Title: Escherichia coli pdxI Pyridoxine 4-dehydrogenase

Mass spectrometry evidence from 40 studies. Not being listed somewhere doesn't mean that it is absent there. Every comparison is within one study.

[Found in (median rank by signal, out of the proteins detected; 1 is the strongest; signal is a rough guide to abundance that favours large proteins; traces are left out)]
biofilm  #460 of 2100 (2 studies, 440 to 470)
cultured cells  #820 of 1900 (32 studies, middle half 590 to 1100)
cultured cells (Escherichia coli with Escherichia phage hildybeyeler)  #910 of 2400 (1 study)
adhered cells  #660 of 1000 (1 study)
cultured cells (Escherichia coli with Escherichia virus T7)  #1600 of 2700 (1 study)

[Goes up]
argR deletion vs wild type, both in glucose plus L-arginine [Escherichia coli BW25113 cells grown in M9 minimal medium]: 1.6× (n=3)
Resc4 expression vs natural metC expression [soluble fraction of E. coli delta metC cells grown in minimal medium to stationary phase]: 1.6× (n=3)

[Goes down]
TMN vs water control [biofilms of Escherichia coli strain Ec223]: 1.6× (n=4)
90 min outgrowth vs stationary phase (0 min) [Escherichia coli K-12 cells growing in LB]: 17× (n=2)
hfq deletion vs wild type [Escherichia coli K-12 MG1655 cells grown in Gutnick minimal medium and nitrogen-starved for 24 h]: 3× (n=3)
nitroxoline-resistant mutant M1 vs wild type [Escherichia coli ATCC 25922 grown to early stationary phase in Mueller-Hinton broth]: 1.5× (n=4)
nitroxoline-resistant mutant M7 vs wild type [Escherichia coli ATCC 25922 grown to early stationary phase in Mueller-Hinton broth]: 1.7× (n=4)
nitroxoline-resistant mutant M10 vs wild type [Escherichia coli ATCC 25922 grown to early stationary phase in Mueller-Hinton broth]: 4.8× (n=4)
lon E240K suppressor vs rnpA49 parent, both at 30 C [Escherichia coli K-12 MG1655 cultures]: 1.4× (n=2)
lon E240K suppressor vs rnpA49 parent, both at 40 C [Escherichia coli K-12 MG1655 cultures]: 1.5× (n=2)
5x rnpA49 amplification vs rnpA49 parent, both at 40 C [Escherichia coli K-12 MG1655 cultures]: 1.4× (n=2)
corramycin (0.125x MIC) vs DMSO [Escherichia coli ATCC 25922 cells grown in LB to early stationary phase]: 2× (n=4)
glucose plus casamino acids vs glucose only, wild type [Escherichia coli BW25113 cells grown in M9 minimal medium]: 2× (n=3)
glucose plus casamino acids vs glucose only, argR deletion [Escherichia coli BW25113 cells grown in M9 minimal medium]: 1.6× (n=3)
glucose plus casamino acids vs glucose only, strain LY177 [Escherichia coli cells grown in M9 minimal medium]: 2.6× (n=3)
0.5 mM IPTG vs no IPTG, phaB plasmid [engineered E. coli strain MX203 cultures]: 1.5× (n=3)

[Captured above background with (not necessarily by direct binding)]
PL10 probe enrichment vs DMSO [probe-labelled proteins enriched from live Escherichia coli K12 ΔpdxJ cells]: 3× (n=3)